RPS6KA5 – Ribosomal protein S6 kinase alpha-5, Homo sapiens (entries 1 to 153 of 307)

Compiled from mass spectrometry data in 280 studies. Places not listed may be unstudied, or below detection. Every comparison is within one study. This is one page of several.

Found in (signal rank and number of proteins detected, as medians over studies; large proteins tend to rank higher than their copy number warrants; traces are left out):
- K029A cells	#890 of 6600 (1 study)
- PeTa cells	#820 of 3700 (1 study)
- WaGa cells (Homo sapiens with Merkel cell polyomavirus)	#1000 of 4200 (1 study)
- COR-L24 cells	#1600 of 8500 (1 study)
- mammary xenograft tumor (Homo sapiens with Mus musculus)	#1600 of 8100 (1 study)
- NCI-H660 cells	#1700 of 9500 (1 study)
- Merkel cell carcinoma xenograft tumor (Homo sapiens with Mus musculus)	#2000 of 11000 (1 study)
- dentate gyrus	#1300 of 4900 (1 study)
- nasal epithelium ALI culture	#1300 of 4300 (1 study)
- SK-MEL-28 cells	#2300 of 11000 (1 study)
- CD4+CCR6+ T cells	#1600 of 5000 (1 study)
- cortical plate	#1100 of 2600 (1 study)
- nasal epithelium ALI culture (Homo sapiens with Severe acute respiratory syndrome coronavirus 2)	#1500 of 4300 (1 study)
- skin-derived mast cells	#1500 of 4100 (1 study)
- memory T cells	#1800 of 5500 (1 study)
- naive T cells	#1800 of 5400 (1 study)
- MKL-1 cells (Homo sapiens with Merkel cell polyomavirus)	#1500 of 3900 (1 study)
- peripheral blood mononuclear cells	#1900 of 6100 (2 studies, 1900 to 2000)
- ventricular zone	#1300 of 2600 (1 study)
- medulloblastoma tumor	#2400 of 8300 (1 study)
- CHLA-266 cells	#1400 of 2700 (1 study)
- SK-MEL-239 cells	#1800 of 4700 (1 study)
- medulloblastoma	#2400 of 7700 (2 studies, 2300 to 2400)
- regulatory T cells	#1500 of 3100 (1 study)
- SK-BR-3 cells	#2100 of 5700 (2 studies, 1400 to 2800)
- T cells	#1800 of 4200 (2 studies, 1600 to 2100)
- LNCaP AI cells	#2300 of 6700 (1 study)
- HMC3 cells	#2600 of 8200 (1 study)
- melanoma	#2500 of 7400 (2 studies, 2400 to 2700)
- LS180 cells	#3100 of 11000 (1 study)
- UPMM3 cells	#1700 of 3200 (1 study)
- MelJuSo cells	#2400 of 6700 (1 study)
- BT-474 cells	#2300 of 5800 (4 studies, 1800 to 4300)
- WM239A cells	#2500 of 7200 (1 study)
- activated CD4+ T cells	#1800 of 3400 (1 study)
- TEX cells	#2500 of 6800 (1 study)
- conventional CD4+ T cells	#1700 of 3000 (1 study)
- SK-MEL-2 cells	#2500 of 6600 (1 study)
- white matter	#2700 of 6900 (1 study)
- blood neutrophils	#2100 of 4200 (6 studies, 1700 to 3000)
- induced regulatory T cells	#1900 of 3500 (1 study)
- skeletal muscle	#2300 of 5100 (1 study)
- OPM-2 cells	#3000 of 8100 (1 study)
- prostate cancer cells	#3200 of 9600 (1 study)
- NALM-6 cells	#3000 of 8100 (1 study)
- cerebellum	#2000 of 3800 (3 studies, 1500 to 2300)
- CD8+ CAR-T cells	#2700 of 6400 (1 study)
- CD34+ bone marrow cells	#2100 of 4100 (1 study)
- LNCaP cells	#2700 of 6400 (4 studies, 1600 to 4000)
- CD4+ CAR-T cells	#2400 of 5100 (1 study)
- CD3+ T cells	#1900 of 3100 (1 study)
- SNU-C5 cells (Homo sapiens with Escherichia coli)	#3300 of 9100 (1 study)
- PNT1A cells	#2600 of 5300 (1 study)
- JJN-3 cells	#3200 of 8400 (1 study)
- placenta barrier model	#3000 of 7000 (1 study)
- neurons	#2800 of 5800 (1 study)
- lymphoma cell lines	#3500 of 9100 (1 study)
- nasal mucosa	#2300 of 4000 (1 study)
- SNU-C5 cells	#3300 of 8000 (1 study)
- NCI-H929 cells	#3400 of 8500 (1 study)
- breast	#2900 of 5900 (1 study)
- QBI-293 cells	#3100 of 7000 (1 study)
- neutrophils	#2400 of 4100 (2 studies, 2100 to 2800)
- PC-3 cells	#3200 of 7200 (6 studies, 2000 to 4200)
- KM12L4a cells	#2900 of 5600 (1 study)
- MM.1S cells	#3500 of 8300 (1 study)
- Flp-In 293 cells	#3400 of 7700 (1 study)
- T-REx-293 cells	#3700 of 8900 (1 study)
- peripheral blood leukemia cells	#2900 of 5700 (2 studies, 2800 to 3000)
- diffuse intrinsic pontine glioma cells	#2400 of 3800 (1 study)
- GP2d cells	#3200 of 6200 (1 study)
- Purkinje cells	#2300 of 3400 (1 study)
- bronchoalveolar lavage fluid	#2700 of 4600 (1 study)
- T47D cells	#2900 of 5200 (4 studies, 2300 to 3800)
- Ishikawa cells	#3400 of 6800 (1 study)
- HEK293 cells	#3600 of 7700 (19 studies, middle half 3100 to 4400)
- Panc-1 cells	#3600 of 7800 (3 studies, 2900 to 4600)
- midbrain organoids	#3300 of 6300 (1 study)
- KCNR cells	#3900 of 8700 (1 study)
- double-positive cells	#3200 of 5800 (1 study)
- NCI-H1568 cells	#3600 of 7200 (1 study)
- HCT116 cells	#3500 of 6700 (15 studies, middle half 3200 to 4100)
- BT-549 cells	#3600 of 7000 (3 studies, 3100 to 4000)
- cortical organoids	#3000 of 4800 (1 study)
- colorectal tumor	#4400 of 10000 (1 study)
- renal proximal tubular epithelial cells (Homo sapiens with BK polyomavirus)	#3800 of 7500 (1 study)
- AML blasts	#3300 of 5800 (2 studies, 2200 to 4400)
- D283 Med cells	#4300 of 9600 (1 study)
- CD34+ hematopoietic stem/progenitor cells	#3700 of 7000 (1 study)
- temporal cortex	#3200 of 5300 (1 study)
- HEL cells	#3300 of 5500 (1 study)
- HEK293 Flp-In cells	#4100 of 8400 (1 study)
- renal proximal tubular epithelial cells	#3900 of 7500 (1 study)
- 1321N1 cells	#4600 of 11000 (1 study)
- iPSC-derived dopaminergic neurons	#4200 of 8800 (1 study)
- MDA-MB-468 cells	#4600 of 11000 (1 study)
- osteosarcoma cells	#3800 of 7100 (1 study)
- giant cell tumor of bone cells	#3800 of 7000 (1 study)
- intestinal organoid monolayers (Homo sapiens with microbial community)	#3600 of 6300 (1 study)
- MCF-7 cells	#4000 of 7800 (10 studies, middle half 4000 to 4700)
- neural progenitor cells	#3500 of 5700 (1 study)
- A375 cells	#4200 of 8100 (3 studies, 4100 to 5100)
- HaCaT cells (Homo sapiens with Human alphaherpesvirus 1)	#3500 of 5800 (1 study)
- LS174T cells	#3600 of 6000 (1 study)
- SU.86.86 cells	#4100 of 7900 (1 study)
- VCaP cells	#3700 of 6300 (2 studies)
- prefrontal cortex	#4400 of 8500 (1 study)
- HT-29 cells	#4300 of 8300 (4 studies, 3600 to 6200)
- Ewing sarcoma xenograft tumors (Homo sapiens with Mus musculus)	#3500 of 5600 (1 study)
- iPSC-derived microglia	#3800 of 6500 (1 study)
- A549 cells	#4200 of 7900 (5 studies, 1700 to 5200)
- HAP1 cells	#4500 of 8900 (2 studies, 3700 to 5300)
- iPSC-derived retinal pigment epithelium	#4100 of 7600 (1 study)
- Jurkat cells	#4200 of 7500 (7 studies, 2400 to 4300)
- MV4-11 cells	#4100 of 7400 (3 studies, 3700 to 5800)
- MD55A3 cells	#4200 of 7700 (1 study)
- NB1 cells	#4000 of 6700 (1 study)
- Ramos cells	#4000 of 6700 (2 studies, 3800 to 4100)
- Ewing sarcoma cells	#4200 of 7300 (1 study)
- substantia nigra	#3500 of 5200 (1 study)
- testis	#3700 of 5700 (1 study)
- iPSC-derived macrophages	#4700 of 9100 (1 study)
- leukemic stem/progenitor cells	#4300 of 7800 (1 study)
- HEK293T cells	#4300 of 7500 (14 studies, middle half 3800 to 4600)
- synovial membrane	#4100 of 7000 (1 study)
- LM2 cells	#4200 of 7400 (1 study)
- AMO-1 cells	#3600 of 5300 (1 study)
- right atrium	#3600 of 5200 (1 study)
- urothelial cells	#4300 of 7500 (1 study)
- KG-1a cells	#3900 of 6000 (1 study)
- Huh7 cells	#4500 of 8200 (3 studies, 3500 to 5900)
- HEK293T cells (Homo sapiens with Severe acute respiratory syndrome coronavirus 2)	#3600 of 5200 (1 study)
- brain	#4000 of 6300 (1 study)
- OCI-Ly1 cells	#4500 of 7900 (1 study)
- MDA-MB-231-LM2 cells	#3800 of 5600 (1 study)
- A431 cells	#4500 of 7900 (1 study)
- AML cells	#4100 of 6600 (1 study)
- SW1463 cells	#4700 of 8600 (1 study)
- KG-1 cells	#4000 of 6000 (1 study)
- lung	#5100 of 9800 (2 studies, 4700 to 5400)
- urothelial cells (Homo sapiens with BK polyomavirus)	#4400 of 7500 (1 study)
- MCF10A cells	#4400 of 7300 (2 studies, 3800 to 4900)
- KYSE-270 cells	#4700 of 8300 (1 study)
- intestinal organoid monolayers	#4100 of 6300 (1 study)
- soleus muscle	#3900 of 5800 (1 study)
- HaCaT cells	#4700 of 8400 (3 studies, 3600 to 5300)
- A549 cells (Homo sapiens with Influenza A virus)	#4800 of 8800 (2 studies, 3800 to 5900)
- SK-MEL-147 cells	#4600 of 8000 (1 study)
- Flp-In T-REx 293 cells	#4800 of 8300 (1 study)
- cerebral organoids	#4600 of 7700 (2 studies, 4400 to 4800)
- SW1990 cells	#4400 of 7000 (1 study)
- MEG-01 cells	#4500 of 7400 (1 study)
- telencephalic organoids	#4100 of 5900 (1 study)